**ZC3HC1 (Zinc finger C3HC-type containing 1), Bos taurus [Q3SZH2]**

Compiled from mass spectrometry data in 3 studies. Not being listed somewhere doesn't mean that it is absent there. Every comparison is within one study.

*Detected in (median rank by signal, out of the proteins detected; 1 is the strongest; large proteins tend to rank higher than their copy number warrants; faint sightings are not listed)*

- granulosa cells [rank 2200 of 4100 (1 study)]
- myoblasts [rank 2800 of 4800 (1 study)]
- testis [rank 2700 of 4400 (1 study)]